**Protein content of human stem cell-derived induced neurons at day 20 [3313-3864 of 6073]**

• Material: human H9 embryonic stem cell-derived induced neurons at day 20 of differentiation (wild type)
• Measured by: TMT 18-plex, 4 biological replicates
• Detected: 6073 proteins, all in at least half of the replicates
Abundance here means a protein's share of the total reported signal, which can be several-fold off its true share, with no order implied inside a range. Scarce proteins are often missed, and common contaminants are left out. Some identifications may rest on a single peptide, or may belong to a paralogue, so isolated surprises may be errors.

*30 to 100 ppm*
• AAAS – Aladin
• ABCC1 – Multidrug resistance-associated protein 1
• ABHD14B – Putative protein-lysine deacylase ABHD14B
• ABLIM1 – Actin-binding LIM protein 1
• ACO1 – Cytoplasmic aconitate hydratase
• ACOT13 – Acyl-coenzyme A thioesterase 13
• ACOT8 – Acyl-coenzyme A thioesterase 8
• ADD3 – Gamma-adducin
• ADK – Adenosine kinase
• AGO3 – Protein argonaute-3
• AGO4 – Protein argonaute-4
• AGPAT1 – 1-acyl-sn-glycerol-3-phosphate acyltransferase alpha
• AHCTF1 – Protein ELYS
• AHCYL1 – S-adenosylhomocysteine hydrolase-like protein 1
• AHDC1 – Transcription factor Gibbin
• AHNAK2 – Protein AHNAK2
• AKAP13 – A-kinase anchor protein 13
• AKT1 – RAC-alpha serine/threonine-protein kinase
• ALG1 – Chitobiosyldiphosphodolichol beta-mannosyltransferase
• ANAPC7 – Anaphase-promoting complex subunit 7
• ANKLE2 – Ankyrin repeat and LEM domain-containing protein 2
• APBA1 – Amyloid-beta A4 precursor protein-binding family A member 1
• APBA2 – Amyloid-beta A4 precursor protein-binding family A member 2
• APOO – MICOS complex subunit MIC26
• ARHGAP12 – Rho GTPase-activating protein 12
• ARHGAP44 – Rho GTPase-activating protein 44
• ARHGAP5 – Rho GTPase-activating protein 5
• ARIH2 – E3 ubiquitin-protein ligase ARIH2
• ARMC10 – Armadillo repeat-containing protein 10
• ARMC8 – Armadillo repeat-containing protein 8
• ATF2 – Cyclic AMP-dependent transcription factor ATF-2
• ATF7IP – Activating transcription factor 7-interacting protein 1
• ATP5MG – ATP synthase F(0) complex subunit g, mitochondrial
• ATP8A2 – Phospholipid-transporting ATPase IB
• ATPAF2 – ATP synthase mitochondrial F1 complex assembly factor 2
• AUP1 – Lipid droplet-regulating VLDL assembly factor AUP1
• BACH2 – Transcription regulator protein BACH2
• BAD – Bcl2-associated agonist of cell death
• BCHE – Cholinesterase
• BCKDHB – 2-oxoisovalerate dehydrogenase subunit beta, mitochondrial
• BCL7C – B-cell CLL/lymphoma 7 protein family member C
• BCL9 – B-cell CLL/lymphoma 9 protein
• BEND3 – BEN domain-containing protein 3
• BLVRA – Biliverdin reductase A
• BSDC1 – BSD domain-containing protein 1
• BTBD17 – BTB/POZ domain-containing protein 17
• BYSL – Bystin
• C2orf76 – UPF0538 protein C2orf76
• C5orf24 – UPF0461 protein C5orf24
• C7orf25 – UPF0415 protein C7orf25
• C9orf78 – Splicing factor C9orf78
• CACNA1B – Voltage-dependent N-type calcium channel subunit alpha-1B
• CALB1 – Calbindin
• CAMLG – Guided entry of tail-anchored proteins factor CAMLG
• CANT1 – Soluble calcium-activated nucleotidase 1
• CAPN7 – Calpain-7
• CASKIN1 – Caskin-1
• CAT – Catalase
• CBARP – Voltage-dependent calcium channel beta subunit-associated regulatory protein
• CBX3 – Chromobox protein homolog 3
• CC2D1A – Coiled-coil and C2 domain-containing protein 1A
• CCDC167 – Coiled-coil domain-containing protein 167
• CCDC88C – Protein Daple
• CCDC97 – Coiled-coil domain-containing protein 97
• CCNT1 – Cyclin-T1
• CCS – Copper chaperone for superoxide dismutase
• CD200 – OX-2 membrane glycoprotein
• CD2BP2 – CD2 antigen cytoplasmic tail-binding protein 2
• CD81 – CD81 antigen
• CDC37L1 – Hsp90 co-chaperone Cdc37-like 1
• CDC40 – Pre-mRNA-processing factor 17
• CDIPT – CDP-diacylglycerol--inositol 3-phosphatidyltransferase
• CDK13 – Cyclin-dependent kinase 13
• CDK17 – Cyclin-dependent kinase 17
• CELF5 – CUGBP Elav-like family member 5
• CENPB – Major centromere autoantigen B
• CEP250 – Centrosome-associated protein CEP250
• CEP290 – Centrosomal protein of 290 kDa
• CHCHD1 – Small ribosomal subunit protein mS37
• CHD9 – Chromodomain-helicase-DNA-binding protein 9
• CHP1 – Calcineurin B homologous protein 1
• CHRNA3 – Neuronal acetylcholine receptor subunit alpha-3
• CLEC16A – Protein CLEC16A
• CLPTM1L – Lipid scramblase CLPTM1L
• CMBL – Carboxymethylenebutenolidase homolog
• CMTR1 – Cap-specific mRNA (nucleoside-2'-O-)-methyltransferase 1
• CNNM2 – Metal transporter CNNM2
• CNOT3 – CCR4-NOT transcription complex subunit 3
• CNOT8 – CCR4-NOT transcription complex subunit 8
• CNST – Consortin
• CNTN4 – Contactin-4
• CNTN5 – Contactin-5
• COASY – Bifunctional coenzyme A synthase
• COG3 – Conserved oligomeric Golgi complex subunit 3
• COG5 – Conserved oligomeric Golgi complex subunit 5
• COMMD9 – COMM domain-containing protein 9
• COPE – Coatomer subunit epsilon
• COX5A – Cytochrome c oxidase subunit 5A, mitochondrial
• COX5B – Cytochrome c oxidase subunit 5B, mitochondrial
• CPLX2 – Complexin-2
• CPNE1 – Copine-1
• CPSF2 – Cleavage and polyadenylation specificity factor subunit 2
• CRADD – Death domain-containing protein CRADD
• CRELD1 – Protein disulfide isomerase CRELD1
• CRLF3 – Cytokine receptor-like factor 3
• CSTF2T – Cleavage stimulation factor subunit 2 tau variant
• CWC27 – Spliceosome-associated protein CWC27 homolog
• CYC1 – Cytochrome c1, heme protein, mitochondrial
• CYRIA – CYFIP-related Rac1 interactor A
• CYRIB – CYFIP-related Rac1 interactor B
• CZIB – CXXC motif containing zinc binding protein
• DAB2IP – Disabled homolog 2-interacting protein
• DAG1 – Dystroglycan 1
• DCAF16 – DDB1- and CUL4-associated factor 16
• DCBLD2 – Discoidin, CUB and LCCL domain-containing protein 2
• DCC – Netrin receptor DCC
• DCP1B – mRNA-decapping enzyme 1B
• DCUN1D5 – DCN1-like protein 5
• DDX20 – Probable ATP-dependent RNA helicase DDX20
• DDX41 – Probable ATP-dependent RNA helicase DDX41
• DDX56 – Probable ATP-dependent RNA helicase DDX56
• DENND6A – Protein DENND6A
• DGUOK – Deoxyguanosine kinase, mitochondrial
• DHODH – Dihydroorotate dehydrogenase (quinone), mitochondrial
• DHX57 – Putative ATP-dependent RNA helicase DHX57
• DIMT1 – Dimethyladenosine transferase
• DMAP1 – DNA methyltransferase 1-associated protein 1
• DNAJC16 – DnaJ homolog subfamily C member 16
• DPF3 – Zinc finger protein DPF3
• DRG1 – Developmentally-regulated GTP-binding protein 1
• DUSP3 – Dual specificity protein phosphatase 3
• DVL2 – Segment polarity protein dishevelled homolog DVL-2
• EARS2 – Nondiscriminating glutamyl-tRNA synthetase EARS2, mitochondrial
• EBF2 – Transcription factor COE2
• EDEM3 – ER degradation-enhancing alpha-mannosidase-like protein 3
• EED – Polycomb protein EED
• EEFSEC – Selenocysteine-specific elongation factor
• EHMT2 – Histone-lysine N-methyltransferase EHMT2
• EIF2B5 – Translation initiation factor eIF2B subunit epsilon
• EIF6 – Eukaryotic translation initiation factor 6
• ELOA – Elongin-A
• ELP1 – Elongator complex protein 1
• EMC3 – ER membrane protein complex subunit 3
• EML1 – Echinoderm microtubule-associated protein-like 1
• ENDOD1 – Endonuclease domain-containing 1 protein
• ENGASE – Cytosolic endo-beta-N-acetylglucosaminidase
• ENO3 – Beta-enolase
• EP400 – E1A-binding protein p400
• EPC1 – Enhancer of polycomb homolog 1
• ERGIC1 – Endoplasmic reticulum-Golgi intermediate compartment protein 1
• ERMP1 – Endoplasmic reticulum metallopeptidase 1
• ETHE1 – Persulfide dioxygenase ETHE1, mitochondrial
• EXOSC5 – Exosome complex component RRP46
• EXOSC9 – Exosome complex component RRP45
• EYA3 – Protein phosphatase EYA3
• F8A1 – 40-kDa huntingtin-associated protein
• FAM162A – Protein FAM162A
• FAM171B – Protein FAM171B
• FAM20B – Glycosaminoglycan xylosylkinase
• FARS2 – Phenylalanine--tRNA ligase, mitochondrial
• FBXL16 – F-box/LRR-repeat protein 16
• FBXO42 – F-box only protein 42
• FBXW9 – F-box/WD repeat-containing protein 9
• FER – Tyrosine-protein kinase Fer
• FNBP4 – Formin-binding protein 4
• FNDC1 – Fibronectin type III domain-containing protein 1
• FOXRED1 – FAD-dependent oxidoreductase domain-containing protein 1
• FUS – RNA-binding protein FUS
• GALNS – N-acetylgalactosamine-6-sulfatase
• GAMT – Guanidinoacetate N-methyltransferase
• GATM – Glycine amidinotransferase, mitochondrial
• GBA2 – Non-lysosomal glucosylceramidase
• GDF11 – Growth/differentiation factor 11
• GDPGP1 – GDP-D-glucose phosphorylase 1
• GLB1 – Beta-galactosidase
• GLIPR2 – Golgi-associated plant pathogenesis-related protein 1
• GMIP – GEM-interacting protein
• GNA12 – Guanine nucleotide-binding protein subunit alpha-12
• GNL2 – Nucleolar GTP-binding protein 2
• GNPAT – Dihydroxyacetone phosphate acyltransferase
• GNPDA1 – Glucosamine-6-phosphate deaminase 1
• GORASP2 – Golgi reassembly-stacking protein 2
• GPATCH1 – G patch domain-containing protein 1
• GPD1L – Glycerol-3-phosphate dehydrogenase 1-like protein
• GPM6A – Neuronal membrane glycoprotein M6-a
• GPR89B – Golgi pH regulator B
• GPS1 – COP9 signalosome complex subunit 1
• GRIA4 – Glutamate receptor 4
• GRIP1 – Glutamate receptor-interacting protein 1
• GSE1 – Genetic suppressor element 1
• GSK3B – Glycogen synthase kinase-3 beta
• GSPT2 – Eukaryotic peptide chain release factor GTP-binding subunit ERF3B
• GTF2E1 – General transcription factor IIE subunit 1
• H1-0 – Histone H1.0
• H1-5 – Histone H1.5
• H2AC18 – Histone H2A type 2-A
• H2AZ2 – Histone H2A.V
• HAT1 – Histone acetyltransferase type B catalytic subunit
• HAUS8 – HAUS augmin-like complex subunit 8
• HDAC1 – Histone deacetylase 1
• HDAC4 – Histone deacetylase 4
• HERC4 – Probable E3 ubiquitin-protein ligase HERC4
• HIBADH – 3-hydroxyisobutyrate dehydrogenase, mitochondrial
• HIC2 – Hypermethylated in cancer 2 protein
• HMG20A – High mobility group protein 20A
• HMG20B – SWI/SNF-related matrix-associated actin-dependent regulator of chromatin subfamily E member 1-related
• HMGCR – 3-hydroxy-3-methylglutaryl-coenzyme A reductase
• HRAS – GTPase HRas
• HS1BP3 – HCLS1-binding protein 3
• HS3ST3A1 – Heparan sulfate glucosamine 3-O-sulfotransferase 3A1
• HSBP1 – Heat shock factor-binding protein 1
• HSPG2 – Basement membrane-specific heparan sulfate proteoglycan core protein
• HTD2 – Hydroxyacyl-thioester dehydratase type 2, mitochondrial
• HTRA2 – Serine protease HTRA2, mitochondrial
• IAH1 – Isoamyl acetate-hydrolyzing esterase 1 homolog
• IDH3G – Isocitrate dehydrogenase [NAD] subunit gamma, mitochondrial
• IFFO1 – Non-homologous end joining factor IFFO1
• IFT81 – Intraflagellar transport protein 81 homolog
• IGSF8 – Immunoglobulin superfamily member 8
• INPP5A – Inositol polyphosphate-5-phosphatase A
• INTS6 – Integrator complex subunit 6
• ISG20L2 – Interferon-stimulated 20 kDa exonuclease-like 2
• ISOC1 – Isochorismatase domain-containing protein 1
• JAG2 – Protein jagged-2
• KCNB2 – Potassium voltage-gated channel subfamily B member 2
• KCNIP2 – A-type potassium channel modulatory protein KCNIP2
• KCNQ2 – Potassium voltage-gated channel subfamily KQT member 2
• KCTD10 – BTB/POZ domain-containing adapter for CUL3-mediated RhoA degradation protein 3
• KDM6A – Lysine-specific demethylase 6A
• KGD4 – Alpha-ketoglutarate dehydrogenase component 4
• KIAA0930 – Uncharacterized protein KIAA0930
• KIAA1549 – UPF0606 protein KIAA1549
• KLHDC8A – Kelch domain-containing protein 8A
• KRR1 – KRR1 small subunit processome component homolog
• LAMP2 – Lysosome-associated membrane glycoprotein 2
• LBR – Delta(14)-sterol reductase LBR
• LCLAT1 – Lysocardiolipin acyltransferase 1
• LDAH – Lipid droplet-associated hydrolase
• LDB1 – LIM domain-binding protein 1
• LIG1 – DNA ligase 1
• LIMK1 – LIM domain kinase 1
• LIN28A – Protein lin-28 homolog A
• LIN7C – Protein lin-7 homolog C
• LIX1L – LIX1-like protein
• LMTK3 – Serine/threonine-protein kinase LMTK3
• LPCAT1 – Lysophosphatidylcholine acyltransferase 1
• LRRC8D – Volume-regulated anion channel subunit LRRC8D
• LRRN1 – Leucine-rich repeat neuronal protein 1
• LSAMP – Limbic system-associated membrane protein
• LSM14B – Protein LSM14 homolog B
• LZTS1 – Leucine zipper putative tumor suppressor 1
• M6PR – Cation-dependent mannose-6-phosphate receptor
• MACROD1 – ADP-ribose glycohydrolase MACROD1
• MAGED1 – Melanoma-associated antigen D1
• MAN2A1 – Alpha-mannosidase 2
• MAP2K1 – Dual specificity mitogen-activated protein kinase kinase 1
• MAP2K6 – Dual specificity mitogen-activated protein kinase kinase 6
• MAP3K7 – Mitogen-activated protein kinase kinase kinase 7
• MAPDA – N6-Methyl-AMP deaminase
• MAPK10 – Mitogen-activated protein kinase 10
• MAPK8 – Mitogen-activated protein kinase 8
• MAST1 – Microtubule-associated serine/threonine-protein kinase 1
• MCAM – Cell surface glycoprotein MUC18
• MCAT – Malonyl-CoA-acyl carrier protein transacylase, mitochondrial
• MED10 – Mediator of RNA polymerase II transcription subunit 10
• MED11 – Mediator of RNA polymerase II transcription subunit 11
• MED15 – Mediator of RNA polymerase II transcription subunit 15
• MED24 – Mediator of RNA polymerase II transcription subunit 24
• METAP2 – Methionine aminopeptidase 2
• METTL16 – RNA N(6)-adenosine-methyltransferase METTL16
• METTL3 – N(6)-adenosine-methyltransferase catalytic subunit METTL3
• MFHAS1 – Malignant fibrous histiocytoma-amplified sequence 1
• Mgu – Uroporphyrinogen-III synthase
• MIA2 – Melanoma inhibitory activity protein 2
• MIB1 – E3 ubiquitin-protein ligase MIB1
• MOB1B – MOB kinase activator 1B
• MOSPD2 – Motile sperm domain-containing protein 2
• MPI – Mannose-6-phosphate isomerase
• MPST – 3-mercaptopyruvate sulfurtransferase
• MRPL27 – Large ribosomal subunit protein bL27m
• MRPL28 – Large ribosomal subunit protein bL28m
• MRPL43 – Large ribosomal subunit protein mL43
• MRPL53 – Large ribosomal subunit protein mL53
• MRPL54 – Large ribosomal subunit protein mL54
• MRPS15 – Small ribosomal subunit protein uS15m
• MRPS16 – Small ribosomal subunit protein bS16m
• MRPS18A – Large ribosomal subunit protein mL66
• MRPS34 – Small ribosomal subunit protein mS34
• MRPS35 – Small ribosomal subunit protein mS35
• MTAP – S-methyl-5'-thioadenosine phosphorylase
• MTIF3 – Translation initiation factor IF-3, mitochondrial
• MTMR1 – Phosphatidylinositol-3-phosphate phosphatase MTMR1
• MTMR12 – Myotubularin-related protein 12
• MTMR3 – Phosphatidylinositol-3,5-bisphosphate 3-phosphatase MTMR3
• MTX1 – Metaxin-1
• MYO9A – Unconventional myosin-IXa
• MYT1 – Myelin transcription factor 1
• N4BP1 – NEDD4-binding protein 1
• NAT10 – RNA cytidine acetyltransferase
• NCOA2 – Nuclear receptor coactivator 2
• NCOA5 – Nuclear receptor coactivator 5
• NCOR2 – Nuclear receptor corepressor 2
• NCS1 – Neuronal calcium sensor 1
• NDN – Necdin
• NDUFA2 – NADH dehydrogenase [ubiquinone] 1 alpha subcomplex subunit 2
• NDUFB9 – NADH dehydrogenase [ubiquinone] 1 beta subcomplex subunit 9
• NDUFS6 – NADH dehydrogenase [ubiquinone] iron-sulfur protein 6, mitochondrial
• NEBL – Nebulette
• NECTIN2 – Nectin-2
• NEDD4 – E3 ubiquitin-protein ligase NEDD4
• NELFE – Negative elongation factor E
• NFYB – Nuclear transcription factor Y subunit beta
• NFYC – Nuclear transcription factor Y subunit gamma
• NHERF2 – Na(+)/H(+) exchange regulatory cofactor NHE-RF2
• NID1 – Nidogen-1
• NIF3L1 – NIF3-like protein 1
• NIPSNAP3B – Protein NipSnap homolog 3B
• NLE1 – Notchless protein homolog 1
• NMD3 – 60S ribosomal export protein NMD3
• NME4 – Nucleoside diphosphate kinase, mitochondrial
• NME7 – Nucleoside diphosphate kinase homolog 7
• NOC2L – Nucleolar complex protein 2 homolog
• NOL11 – Nucleolar protein 11
• NT5C2 – Cytosolic purine 5'-nucleotidase
• NT5DC3 – 5'-nucleotidase domain-containing protein 3
• NTPCR – Cancer-related nucleoside-triphosphatase
• NTRK3 – NT-3 growth factor receptor
• NUDT12 – NAD-capped RNA hydrolase NUDT12
• NUMB – Protein numb homolog
• NUP88 – Nuclear pore complex protein Nup88
• ORC4 – Origin recognition complex subunit 4
• ORC5 – Origin recognition complex subunit 5
• OSBP2 – Oxysterol-binding protein 2
• OSGEP – tRNA N6-adenosine threonylcarbamoyltransferase
• OSGEPL1 – tRNA N6-adenosine threonylcarbamoyltransferase, mitochondrial
• PACS2 – Phosphofurin acidic cluster sorting protein 2
• PAK1IP1 – p21-activated protein kinase-interacting protein 1
• PAM – Peptidyl-glycine alpha-amidating monooxygenase
• PARG – Poly(ADP-ribose) glycohydrolase
• PARP4 – Protein mono-ADP-ribosyltransferase PARP4
• PAXBP1 – PAX3- and PAX7-binding protein 1
• PAXIP1 – PAX-interacting protein 1
• PCDHB10 – Protocadherin beta-10
• PCDHB16 – Protocadherin beta-16
• PCDHB2 – Protocadherin beta-2
• PCIF1 – mRNA (2'-O-methyladenosine-N(6)-)-methyltransferase
• PCSK1 – Neuroendocrine convertase 1
• PCYT1B – Choline-phosphate cytidylyltransferase B
• PDCD5 – Programmed cell death protein 5
• PDLIM1 – PDZ and LIM domain protein 1
• PDP1 – [Pyruvate dehydrogenase [acetyl-transferring]]-phosphatase 1, mitochondrial
• PELI2 – E3 ubiquitin-protein ligase pellino homolog 2
• PFDN2 – Prefoldin subunit 2
• PFKFB4 – 6-phosphofructo-2-kinase/fructose-2,6-bisphosphatase 4
• PGBD5 – PiggyBac transposable element-derived protein 5
• PGGT1B – Geranylgeranyl transferase type-1 subunit beta
• PHF21A – PHD finger protein 21A
• PHF8 – Histone lysine demethylase PHF8
• PHRF1 – PHD and RING finger domain-containing protein 1
• PI4KB – Phosphatidylinositol 4-kinase beta
• PIGG – GPI ethanolamine phosphate transferase 2, catalytic subunit
• PIK3C2A – Phosphatidylinositol 4-phosphate 3-kinase C2 domain-containing subunit alpha
• PIK3R4 – Phosphoinositide 3-kinase regulatory subunit 4
• PITPNC1 – Cytoplasmic phosphatidylinositol transfer protein 1
• PKN1 – Serine/threonine-protein kinase N1
• PKN2 – Serine/threonine-protein kinase N2
• PKP4 – Plakophilin-4
• PLA2G6 – 85/88 kDa calcium-independent phospholipase A2
• PLCB1 – 1-phosphatidylinositol 4,5-bisphosphate phosphodiesterase beta-1
• PMM1 – Phosphomannomutase 1
• POLR1E – DNA-directed RNA polymerase I subunit RPA49
• POLR2J – DNA-directed RNA polymerase II subunit RPB11-a
• PON2 – Serum paraoxonase/arylesterase 2
• PPIH – Peptidyl-prolyl cis-trans isomerase H
• PPP1R2 – Protein phosphatase inhibitor 2
• PPP2R5C – Serine/threonine-protein phosphatase 2A 56 kDa regulatory subunit gamma isoform
• PPP4R1 – Serine/threonine-protein phosphatase 4 regulatory subunit 1
• PPP6R1 – Serine/threonine-protein phosphatase 6 regulatory subunit 1
• PPP6R3 – Serine/threonine-protein phosphatase 6 regulatory subunit 3
• PPT2 – Lysosomal thioesterase PPT2
• PPWD1 – Peptidylprolyl isomerase domain and WD repeat-containing protein 1
• PRCC – Proline-rich protein PRCC
• PREB – Guanine nucleotide-exchange factor SEC12
• PRMT3 – Protein arginine N-methyltransferase 3
• PRRC2B – H0Y412_HUMAN Protein PRRC2B
• PRXL2B – Prostamide/prostaglandin F synthase
• PSMA4 – Proteasome subunit alpha type-4
• PTPRG – Receptor-type tyrosine-protein phosphatase gamma
• PUM3 – Pumilio homolog 3
• RAB11FIP2 – Rab11 family-interacting protein 2
• RAB24 – Ras-related protein Rab-24
• RAB3C – Ras-related protein Rab-3C
• RAB5A – Ras-related protein Rab-5A
• RAB6B – Ras-related protein Rab-6B
• RABGEF1 – Rab5 GDP/GTP exchange factor
• RALGAPB – Ral GTPase-activating protein subunit beta
• RANBP9 – Ran-binding protein 9
• RBBP5 – Retinoblastoma-binding protein 5
• REEP5 – Receptor expression-enhancing protein 5
• RERE – Arginine-glutamic acid dipeptide repeats protein
• RFC5 – Replication factor C subunit 5
• RHOT2 – Mitochondrial Rho GTPase 2
• RILPL1 – RILP-like protein 1
• RNF2 – E3 ubiquitin-protein ligase RING2
• RNPC3 – RNA-binding region-containing protein 3
• RP2 – Protein XRP2
• RPA2 – Replication protein A 32 kDa subunit
• RPL22 – Large ribosomal subunit protein eL22
• RPL34 – Large ribosomal subunit protein eL34
• RPS26 – Small ribosomal subunit protein eS26
• RPS6KC1 – Ribosomal protein S6 kinase delta-1
• RRM1 – Ribonucleoside-diphosphate reductase large subunit
• RRP8 – Ribosomal RNA-processing protein 8
• RSBN1L – Lysine-specific demethylase RSBN1L
• RSU1 – Ras suppressor protein 1
• RUFY1 – RUN and FYVE domain-containing protein 1
• RUNDC3A – RUN domain-containing protein 3A
• SBNO1 – Protein strawberry notch homolog 1
• SCAF8 – SR-related and CTD-associated factor 8
• SCAMP3 – Secretory carrier-associated membrane protein 3
• SCN3A – Sodium channel protein type 3 subunit alpha
• SCRN3 – Secernin-3
• SDAD1 – Protein SDA1 homolog
• SDC2 – Syndecan-2
• SDCCAG8 – Serologically defined colon cancer antigen 8
• SDE2 – Splicing regulator SDE2
• SDK2 – Protein sidekick-2
• SEC24D – Protein transport protein Sec24D
• SEH1L – Nucleoporin SEH1
• SELENOH – Selenoprotein H
• SELENON – Selenoprotein N
• SERINC5 – Serine incorporator 5
• SERPINB8 – Serpin B8
• SETD2 – Histone-lysine N-methyltransferase SETD2
• SETMAR – Histone-lysine N-methyltransferase SETMAR
• SF1 – Splicing factor 1
• SGTB – Small glutamine-rich tetratricopeptide repeat-containing protein beta
• SIAE – Sialate O-acetylesterase
• SIGMAR1 – Sigma non-opioid intracellular receptor 1
• SIPA1L2 – Signal-induced proliferation-associated 1-like protein 2
• SLC12A6 – Solute carrier family 12 member 6
• SLC1A5 – Neutral amino acid transporter B(0)
• SLC25A20 – Mitochondrial carnitine/acylcarnitine carrier protein
• SLC25A22 – Mitochondrial glutamate carrier 1
• SLC25A25 – Mitochondrial adenyl nucleotide antiporter SLC25A25
• SLC25A32 – Solute carrier family 25 member 32
• SLC25A46 – Mitochondrial outer membrane protein SLC25A46
• SLC4A2 – Anion exchange protein 2
• SMAP1 – Stromal membrane-associated protein 1
• SMC6 – Structural maintenance of chromosomes protein 6
• SNCA – Alpha-synuclein
• SNX19 – Sorting nexin-19
• SOX11 – Transcription factor SOX-11
• SPAST – Spastin
• SPIN2B – Spindlin-2B
• SRBD1 – S1 RNA-binding domain-containing protein 1
• SRCAP – Helicase SRCAP
• SRGAP1 – SLIT-ROBO Rho GTPase-activating protein 1
• SRP72 – Signal recognition particle subunit SRP72
• SSH1 – Protein phosphatase Slingshot homolog 1
• ST8SIA3 – Alpha-N-acetylneuraminate alpha-2,8-sialyltransferase ST8SIA3
• STAT1 – Signal transducer and activator of transcription 1-alpha/beta
• STAT5A – Signal transducer and activator of transcription 5A
• STBD1 – Starch-binding domain-containing protein 1
• STK25 – Serine/threonine-protein kinase 25
• STK32C – Serine/threonine-protein kinase 32C
• STON2 – Stonin-2
• STS – Steryl-sulfatase
• STT3B – Dolichyl-diphosphooligosaccharide--protein glycosyltransferase subunit STT3B
• STX18 – Syntaxin-18
• STXBP3 – Syntaxin-binding protein 3
• SUN1 – SUN domain-containing protein 1
• SUZ12 – Polycomb protein SUZ12
• TACO1 – Translational activator of cytochrome c oxidase 1
• TAF10 – Transcription initiation factor TFIID subunit 10
• TAMM41 – Phosphatidate cytidylyltransferase, mitochondrial
• TANC2 – Protein TANC2
• TBC1D9 – TBC1 domain family member 9
• TBC1D9B – TBC1 domain family member 9B
• TBL1XR1 – F-box-like/WD repeat-containing protein TBL1XR1
• TCF25 – Ribosome quality control complex subunit TCF25
• TDP1 – Tyrosyl-DNA phosphodiesterase 1
• TECPR1 – Tectonin beta-propeller repeat-containing protein 1
• TFCP2 – Alpha-globin transcription factor CP2
• THNSL1 – Threonine synthase-like 1
• THOC5 – THO complex subunit 5
• TIMM13 – Mitochondrial import inner membrane translocase subunit Tim13
• TIMM9 – Mitochondrial import inner membrane translocase subunit Tim9
• TMEM205 – Transmembrane protein 205
• TMEM263 – Transmembrane protein 263
• TMLHE – Trimethyllysine dioxygenase, mitochondrial
• TMTC4 – Protein O-mannosyl-transferase TMTC4
• TNFRSF10B – Tumor necrosis factor receptor superfamily member 10B
• TOP3B – DNA topoisomerase 3-beta-1
• TOR3A – Torsin-3A
• TRA2A – Transformer-2 protein homolog alpha
• TRAPPC10 – Trafficking protein particle complex subunit 10
• TRAPPC3 – Trafficking protein particle complex subunit 3
• TRAPPC6B – Trafficking protein particle complex subunit 6B
• TRIM21 – E3 ubiquitin-protein ligase TRIM21
• TRIM9 – E3 ubiquitin-protein ligase TRIM9
• TRMT1 – tRNA (guanine(26)-N(2))-dimethyltransferase
• TRPM4 – Transient receptor potential cation channel subfamily M member 4
• TRUB1 – Pseudouridylate synthase TRUB1
• TSC1 – Hamartin
• TSC22D4 – TSC22 domain family protein 4
• TSPYL4 – Testis-specific Y-encoded-like protein 4
• TTC13 – Tetratricopeptide repeat protein 13
• TTC19 – Tetratricopeptide repeat protein 19, mitochondrial
• TTC7B – Tetratricopeptide repeat protein 7B
• TTC9 – Tetratricopeptide repeat protein 9A
• TUBG1 – Tubulin gamma-1 chain
• TXLNG – Gamma-taxilin
• UAP1 – UDP-N-acetylhexosamine pyrophosphorylase
• UBE2Q1 – Ubiquitin-conjugating enzyme E2 Q1
• UBE2Z – Ubiquitin-conjugating enzyme E2 Z
• UBR7 – Putative E3 ubiquitin-protein ligase UBR7
• UBTD2 – Ubiquitin domain-containing protein 2
• UCKL1 – Uridine-cytidine kinase-like 1
• UNK – RING finger protein unkempt homolog
• USP3 – Ubiquitin carboxyl-terminal hydrolase 3
• USP34 – Ubiquitin carboxyl-terminal hydrolase 34
• UTP4 – U3 small nucleolar RNA-associated protein 4 homolog
• VAMP1 – Vesicle-associated membrane protein 1
• VKORC1L1 – Vitamin K epoxide reductase complex subunit 1-like protein 1
• VPS11 – Vacuolar protein sorting-associated protein 11 homolog
• VRK1 – Serine/threonine-protein kinase VRK1
• WDR41 – WD repeat-containing protein 41
• WDR43 – WD repeat-containing protein 43
• WDR6 – tRNA (34-2'-O)-methyltransferase regulator WDR6
• WDR81 – WD repeat-containing protein 81
• WWP2 – NEDD4-like E3 ubiquitin-protein ligase WWP2
• XAB2 – Pre-mRNA-splicing factor SYF1
• XKR7 – XK-related protein 7
• XPO4 – Exportin-4
• YARS2 – Tyrosine--tRNA ligase, mitochondrial
• YEATS4 – YEATS domain-containing protein 4
• ZBTB10 – Zinc finger and BTB domain-containing protein 10
• ZBTB33 – Transcriptional regulator Kaiso
• ZC3H15 – Zinc finger CCCH domain-containing protein 15
• ZFYVE19 – Abscission/NoCut checkpoint regulator
• ZMAT2 – Zinc finger matrin-type protein 2
• ZMYM4 – Zinc finger MYM-type protein 4
• ZNF143 – Zinc finger protein 143
• ZNF326 – DBIRD complex subunit ZNF326
• ZNF598 – E3 ubiquitin-protein ligase ZNF598
• ZNF618 – Zinc finger protein 618
• ZNF644 – Zinc finger protein 644
• ZNF8 – Zinc finger protein 8
• ZNRF1 – E3 ubiquitin-protein ligase ZNRF1
• ZYG11B – Protein zyg-11 homolog B
• ZYX – Zyxin